Title: Peptidyl-prolyl cis-trans isomerase NIMA-interacting 4 (PIN4) in Homo sapiens [Q9Y237] (entries 1 to 244 of 732)

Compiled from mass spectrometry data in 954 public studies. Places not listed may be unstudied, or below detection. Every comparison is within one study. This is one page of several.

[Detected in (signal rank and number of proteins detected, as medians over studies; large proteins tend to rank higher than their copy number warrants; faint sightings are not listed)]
telencephalic organoids | no. 200 of 5900 (1 study)
Flp-In T-REx 293 cells | no. 240 of 8300 (1 study)
double-positive cells | no. 230 of 5800 (1 study)
neurons | no. 310 of 5800 (1 study)
teratoma | no. 280 of 3400 (1 study)
HEK293 Flp-In cells | no. 530 of 8400 (1 study)
HEK293A cells | no. 420 of 4400 (1 study)
VL-17A cells | no. 510 of 6100 (1 study)
SK-MEL-239 cells | no. 470 of 4700 (1 study)
Huh7 xenograft tumor (Homo sapiens with Mus musculus) | no. 480 of 4400 (1 study)
Flp-In 293 cells | no. 690 of 7700 (1 study)
QBI-293 cells | no. 680 of 7000 (1 study)
293T cells (Homo sapiens with Severe acute respiratory syndrome coronavirus 2) | no. 740 of 7600 (1 study)
NT2 cells | no. 700 of 6100 (2 studies, 670 to 720)
HEK293 cells | no. 700 of 5500 (49 studies, middle half 520 to 1100)
T-ALL cells | no. 850 of 7500 (1 study)
T-REx-293 cells | no. 830 of 7100 (2 studies, 480 to 1200)
Merkel cell carcinoma xenograft tumor (Homo sapiens with Mus musculus) | no. 1100 of 11000 (1 study)
BeWo b30 cells | no. 650 of 4000 (1 study)
chorionic villus | no. 270 of 680 (1 study)
mobilized peripheral blood CD34+ cells | no. 970 of 8300 (1 study)
OVCAR-3 cells | no. 910 of 7300 (3 studies, 700 to 4300)
HEK293T cells | no. 810 of 5200 (47 studies, middle half 640 to 1100)
H1299 cells | no. 980 of 7300 (3 studies, 480 to 1900)
oral squamous cell carcinoma | no. 780 of 4600 (1 study)
LX-2 cells | no. 1000 of 7300 (2 studies, 870 to 1100)
Expi293F cells | no. 710 of 3400 (1 study)
B cells | no. 840 of 4400 (2 studies, 780 to 900)
BLM cells | no. 1100 of 7700 (1 study)
MCF7 and T47D cells | no. 1100 of 7400 (1 study)
stem cell-derived islets | no. 900 of 4700 (1 study)
SK-N-BE(2)-C cells | no. 910 of 4700 (1 study)
leukemic stem/progenitor cells | no. 1200 of 7800 (1 study)
NCI-H23 cells | no. 1000 of 6100 (2 studies, 950 to 1100)
KM12SM cells | no. 1100 of 6700 (1 study)
PANC-1 cells | no. 1100 of 6600 (5 studies, 680 to 2400)
KM12L4a cells | no. 1000 of 5600 (1 study)
SW620 cells | no. 1100 of 6500 (5 studies, 1100 to 1400)
293T cells | no. 1100 of 5400 (2 studies, 800 to 1300)
colon cancer cells | no. 1100 of 6100 (1 study)
SW480 cells | no. 1200 of 6900 (7 studies, 550 to 3500)
lymphoma cell lines | no. 1400 of 9100 (1 study)
SK-N-BE(2) cells | no. 1200 of 6600 (2 studies, 830 to 1600)
NCI-H292 cells | no. 1200 of 6000 (1 study)
IMR-32 cells | no. 860 of 3200 (1 study)
iPSC-derived neuronal cells | no. 1400 of 7600 (1 study)
A375R cells | no. 1200 of 5600 (1 study)
SU-DIPGXIII cells | no. 800 of 2600 (1 study)
HK-2 cells (Homo sapiens with Severe acute respiratory syndrome coronavirus 2) | no. 1000 of 4300 (1 study)
ovarian clear cell carcinoma cells | no. 1200 of 6100 (1 study)
GSC456 glioblastoma stem cells | no. 1300 of 7000 (1 study)
CD34+ hematopoietic stem/progenitor cells | no. 1300 of 7000 (1 study)
iPSC-derived podocytes | no. 940 of 3400 (1 study)
PANC-1 and stellate cell co-culture | no. 770 of 2200 (1 study)
NCI-H929 cells | no. 1500 of 8500 (1 study)
SH-SY5Y cells | no. 1400 of 7300 (14 studies, middle half 1100 to 1700)
differentiated SH-SY5Y cells | no. 610 of 1300 (1 study)
RPMI-8226 cells | no. 1200 of 4900 (3 studies, 970 to 2200)
HMC3 cells | no. 1500 of 8100 (2 studies, 1400 to 1700)
SK-N-SH cells (Homo sapiens with Severe acute respiratory syndrome coronavirus 2) | no. 1100 of 4600 (1 study)
AC16 cells | no. 1400 of 6500 (2 studies, 1300 to 1400)
GAMG cells | no. 1400 of 7000 (2 studies, 930 to 1900)
mammary epithelial and breast cancer cell lines | no. 1100 of 4300 (1 study)
hESC-derived organoids | no. 1500 of 7200 (1 study)
KM12C cells | no. 1500 of 6800 (1 study)
soleus muscle | no. 1200 of 4700 (2 studies, 770 to 1700)
HT-29 cells | no. 1500 of 7100 (6 studies, 1100 to 3300)
neural progenitor cells | no. 1500 of 7300 (3 studies, 330 to 1700)
NCI-H2030 cells | no. 1400 of 5600 (2 studies, 960 to 1700)
IGROV1 cells | no. 1300 of 5200 (1 study)
glioma stem cells | no. 1700 of 8500 (2 studies, 1500 to 1900)
143B cells | no. 1200 of 4500 (1 study)
hTERT RPE-1 cells | no. 1600 of 7100 (3 studies, 1200 to 2400)
HEK293T cells (Homo sapiens with Severe acute respiratory syndrome coronavirus 2) | no. 1400 of 5200 (1 study)
NIH:OVCAR-3 cells | no. 1300 of 4900 (1 study)
SNU-423 cells | no. 1500 of 6600 (1 study)
HaCaT cells | no. 1400 of 5800 (5 studies, 920 to 2200)
AsPC-1 cells | no. 1400 of 5300 (2 studies, 1300 to 1500)
C-28/I2 cells | no. 1200 of 3800 (1 study)
MM.1S cells | no. 1400 of 5600 (8 studies, middle half 1300 to 1700)
H441 cells | no. 1700 of 7700 (2 studies, 1500 to 1900)
UM-UC-3 cells | no. 1400 of 5200 (1 study)
MDA-MB-415 cells | no. 1200 of 4000 (1 study)
H9 embryonic stem cells | no. 1300 of 4600 (1 study)
NCI-H660 cells | no. 1900 of 9500 (1 study)
A549-ACE2 cells | no. 1500 of 5700 (3 studies, 960 to 2000)
osteosarcoma cells | no. 1700 of 7100 (1 study)
LN-18 cells | no. 940 of 2300 (1 study)
epidermis of skin equivalent | no. 1200 of 3700 (1 study)
Hep3B2.1-7 cells | no. 1600 of 6600 (1 study)
iPSC-derived neural cells | no. 1800 of 8300 (1 study)
SK-MEL-147 cells | no. 1800 of 8000 (1 study)
neutrophils | no. 1100 of 2800 (3 studies, 590 to 1500)
CHME3 cells | no. 1200 of 3800 (1 study)
A549-ACE2 cells (Homo sapiens with Severe acute respiratory syndrome coronavirus 2) | no. 1500 of 5700 (3 studies, 970 to 2000)
ACH-3P cells | no. 1000 of 2600 (1 study)
A549 cells | no. 1600 of 6300 (27 studies, middle half 1300 to 1900)
MV4-11 cells | no. 1600 of 6300 (6 studies, 1200 to 2800)
Jurkat cells | no. 1500 of 5600 (19 studies, middle half 1100 to 2200)
OPM-2 cells | no. 1900 of 8100 (1 study)
LPS141 cells | no. 1700 of 6600 (1 study)
neural stem cells | no. 1900 of 8400 (2 studies, 1700 to 2100)
hematopoietic stem cells | no. 1200 of 3500 (1 study)
luminal progenitor cells | no. 1600 of 5800 (1 study)
T24 cells | no. 1600 of 5700 (3 studies, 1100 to 3100)
HAP1 cells | no. 1700 of 7100 (11 studies, middle half 1200 to 2100)
RD cells | no. 1800 of 7700 (2 studies, 1000 to 2700)
iPSC-derived midbrain dopaminergic neurons | no. 1700 of 6800 (2 studies, 860 to 2600)
K562 cells | no. 1600 of 6200 (20 studies, middle half 1300 to 2200)
BT-474 cells | no. 1600 of 6100 (3 studies, 980 to 1800)
CD4+CCR6+ T cells | no. 1500 of 5000 (1 study)
stem cell-derived cerebral organoids | no. 1600 of 5600 (1 study)
OVSAHO cells | no. 1500 of 5000 (1 study)
H460 cells | no. 1500 of 4800 (2 studies, 970 to 2000)
medulloblastoma tumor | no. 2000 of 8300 (1 study)
MD55A3 cells | no. 1900 of 7700 (1 study)
A549-ACE2 cells (Homo sapiens with Severe acute respiratory syndrome-related coronavirus) | no. 1600 of 5700 (1 study)
OCI-Ly1 cells | no. 1900 of 7900 (1 study)
frontal lobe | no. 1200 of 3000 (1 study)
SK-MEL-2 cells | no. 1800 of 6600 (1 study)
Huh1 cells | no. 1700 of 5900 (2 studies, 1200 to 2200)
brain organoids (Homo sapiens with Oropouche virus) | no. 1600 of 5200 (1 study)
2102Ep cells | no. 1200 of 3200 (1 study)
brainstem organoids | no. 1200 of 3000 (1 study)
cholangiocytes | no. 1900 of 7500 (1 study)
ES-2 cells | no. 1500 of 4800 (1 study)
HMy2.C1R cells | no. 2000 of 7700 (1 study)
A549-hACE2 cells | no. 1800 of 6700 (1 study)
SKOV3-IP1 cells | no. 1800 of 6300 (1 study)
MDA-MB-231 cells | no. 1600 of 4900 (26 studies, middle half 1100 to 2100)
IMR-90 cells | no. 1900 of 7500 (1 study)
KM12 cells | no. 1700 of 5500 (2 studies, 1300 to 2000)
A549-hACE2 cells (Homo sapiens with Severe acute respiratory syndrome coronavirus 2) | no. 1800 of 6700 (1 study)
HaCaT cells (Homo sapiens with Human alphaherpesvirus 1) | no. 1700 of 5800 (1 study)
Huh-7 Lunet cells | no. 1200 of 2700 (1 study)
mesenchymal stem cells | no. 1700 of 5400 (2 studies, 1100 to 2200)
EBC-1 cells | no. 1600 of 5000 (2 studies)
neural stem cell spheroids | no. 1200 of 2600 (1 study)
iPS cells | no. 1900 of 7100 (2 studies, 1500 to 2300)
imBMEP-A cells | no. 1300 of 3500 (1 study)
SK-N-BE(2) cells (Homo sapiens with Human alphaherpesvirus 3) | no. 1700 of 5600 (1 study)
blood serum | no. 820 of 1300 (1 study)
CD4+ T cells | no. 2000 of 7700 (3 studies, 1400 to 5200)
A431 cells | no. 1800 of 6200 (4 studies, 740 to 3200)
LNCaP-abl cells | no. 990 of 1900 (1 study)
SK-OV-3 cells | no. 1300 of 3400 (6 studies, 290 to 2100)
iPSC-derived dopaminergic neurons | no. 2200 of 8800 (1 study)
EA.hy926 cells | no. 2100 of 7900 (2 studies, 1900 to 2200)
BE(2)-C cells | no. 1700 of 5400 (2 studies, 1400 to 2100)
iPSC-derived cardiomyocyte differentiation culture | no. 1500 of 4400 (1 study)
cerebral organoids | no. 1900 of 6500 (6 studies, 1200 to 2800)
A375 cells | no. 1800 of 5900 (14 studies, middle half 1300 to 2300)
MelJuSo cells | no. 1700 of 5000 (2 studies, 1500 to 1800)
NT2-D1 cells | no. 1600 of 4800 (1 study)
Panc 10.05 cells | no. 1700 of 5500 (1 study)
Huh7 cells (Homo sapiens with Severe acute respiratory syndrome coronavirus 2) | no. 1800 of 5900 (2 studies)
naive pluripotent stem cells | no. 1600 of 4300 (1 study)
SW1463 cells | no. 2200 of 8600 (1 study)
tonsil | no. 1700 of 5000 (1 study)
Calu-3 cells (Homo sapiens with Severe acute respiratory syndrome coronavirus 2) | no. 2000 of 7400 (4 studies, 1500 to 2900)
induced pluripotent stem cells | no. 2100 of 7700 (15 studies, middle half 1000 to 2600)
embryonic stem cells | no. 2000 of 7100 (6 studies, 1100 to 2300)
A549 cells (Homo sapiens with Simian adenovirus Y25 with Severe acute respiratory syndrome coronavirus 2) | no. 1900 of 6400 (1 study)
AC16 cells (Homo sapiens with Severe acute respiratory syndrome coronavirus 2) | no. 1600 of 4400 (1 study)
U-87 MG cells | no. 2100 of 7900 (2 studies, 1900 to 2300)
giant cell tumor of bone cells | no. 2000 of 7000 (1 study)
HBEC3-KT cells | no. 1600 of 4600 (1 study)
iPSC-derived cardiomyocytes | no. 1900 of 6200 (5 studies, 860 to 4100)
CaOV3 cells | no. 1700 of 5000 (1 study)
HSMM-C3 cells | no. 1600 of 4100 (1 study)
MCF-7 cells | no. 1800 of 5400 (25 studies, middle half 1300 to 2400)
MOLM-13 cells | no. 2100 of 7600 (2 studies, 1000 to 3200)
Ishikawa cells | no. 1800 of 5400 (2 studies, 1700 to 1900)
lentoid bodies | no. 2300 of 8700 (1 study)
thymus | no. 1300 of 3100 (1 study)
LS174T cells | no. 1700 of 4700 (2 studies, 1500 to 1900)
SK-BR-3 cells | no. 1600 of 4500 (2 studies, 1100 to 2100)
ovarian tumor | no. 2100 of 7300 (3 studies, 1500 to 3400)
endothelial colony forming cells | no. 2300 of 8300 (1 study)
umbilical vein endothelial cells | no. 1900 of 5900 (3 studies, 1400 to 3100)
LNCaP cells | no. 2000 of 6400 (4 studies, 1700 to 2200)
PLB-985 cells | no. 1900 of 5900 (1 study)
RCC4 cells | no. 2000 of 6300 (1 study)
articular chondrocytes | no. 2100 of 7200 (1 study)
naive B cells | no. 1500 of 3300 (2 studies, 820 to 2100)
PC-3 cells | no. 2100 of 6600 (8 studies, middle half 2000 to 2200)
Mono-Mac-6 cells | no. 2000 of 6000 (1 study)
ventricular zone | no. 1300 of 2600 (1 study)
U1 cells (Homo sapiens with Human immunodeficiency virus 1) | no. 2100 of 6400 (1 study)
RPE1 cells | no. 1600 of 3800 (4 studies, 1200 to 2100)
LUHMES cells | no. 1800 of 4700 (2 studies, 1400 to 2200)
bronchoalveolar lavage fluid | no. 1100 of 1900 (2 studies, 910 to 1400)
HFFF-TERT fibroblasts (Homo sapiens with human cytomegalovirus) | no. 2000 of 5800 (1 study)
LNCaP AI cells | no. 2100 of 6700 (1 study)
LS1034 cells | no. 2300 of 7900 (1 study)
liver metastasis | no. 2200 of 7000 (1 study)
pancreatic cancer cell lines | no. 1600 of 3500 (1 study)
pericytes (Homo sapiens with Severe acute respiratory syndrome coronavirus 2) | no. 2100 of 6500 (1 study)
melanoma tumor | no. 1400 of 2700 (1 study)
MM6 cells | no. 2000 of 5900 (1 study)
Capan-2 cells | no. 1900 of 4900 (1 study)
A549 cells (Homo sapiens with Severe acute respiratory syndrome coronavirus 2) | no. 1700 of 4100 (4 studies, 1600 to 2800)
tumor | no. 2100 of 6200 (1 study)
HPAF-II cells | no. 1600 of 3400 (2 studies, 1000 to 2100)
HEL92.1.7 cells | no. 2000 of 5800 (1 study)
HepAD38 cells | no. 1800 of 4400 (1 study)
pluripotent stem cells | no. 2000 of 5600 (1 study)
U2OS cells | no. 2100 of 5900 (16 studies, middle half 1500 to 2900)
U251 cells | no. 2200 of 6600 (2 studies, 2100 to 2300)
pancreatic cancer cells | no. 2300 of 7000 (2 studies, 2100 to 2400)
uterine fluid | no. 1300 of 2400 (1 study)
HLE-B3 cells | no. 1800 of 4600 (1 study)
medulloblastoma | no. 2400 of 7700 (2 studies, 1900 to 2900)
SW1990 cells | no. 2300 of 7000 (1 study)
intermediate monocytes | no. 1800 of 4100 (1 study)
A431/CCKBR cells | no. 1600 of 3500 (1 study)
Hs 578T cells | no. 2100 of 5600 (2 studies, 1100 to 3000)
Ramos cells | no. 2000 of 5500 (4 studies, 1900 to 2700)
HEL cells | no. 2000 of 5500 (1 study)
H1688 cells | no. 1300 of 2200 (1 study)
skeletal muscle | no. 1500 of 3100 (8 studies, middle half 1400 to 1700)
type 2 skeletal muscle fibers | no. 1200 of 1900 (1 study)
LM2 cells | no. 2400 of 7400 (1 study)
Calu-3 cells | no. 2400 of 7400 (2 studies, 1500 to 3300)
colorectal cancer organoids | no. 2200 of 6300 (2 studies, 2000 to 2400)
myotubes | no. 1600 of 3500 (2 studies, 1400 to 1800)
pericytes (Homo sapiens with Human immunodeficiency virus 1 with Severe acute respiratory syndrome coronavirus 2) | no. 2200 of 6500 (1 study)
WaGa cells (Homo sapiens with Merkel cell polyomavirus) | no. 1800 of 4200 (1 study)
RS4;11 cells | no. 2100 of 5800 (1 study)
SNU-387 cells | no. 2200 of 6300 (2 studies, 2000 to 2500)
kidney organoids | no. 1700 of 3800 (2 studies, 1300 to 2200)
COR-L24 cells | no. 2600 of 8500 (1 study)
AML blasts | no. 2100 of 5800 (2 studies, 1200 to 3000)
A549 cells (Homo sapiens with Influenza A virus) | no. 2400 of 7100 (4 studies, 660 to 3400)
Ewing sarcoma cells | no. 2400 of 7300 (1 study)
NCI-H1975 cells | no. 2500 of 7900 (1 study)
microglia | no. 2400 of 7200 (1 study)
HFE145 cells | no. 1400 of 2400 (1 study)
hepatic progenitor cells | no. 1700 of 3400 (1 study)
neuroblastoma cells | no. 1800 of 3800 (1 study)
HFFF2 cells | no. 2400 of 6700 (1 study)
RD cells (Homo sapiens with Enterovirus A71) | no. 1500 of 2600 (1 study)
JJN-3 cells | no. 2700 of 8400 (1 study)
HepG2 cells | no. 2200 of 6000 (20 studies, middle half 1800 to 2700)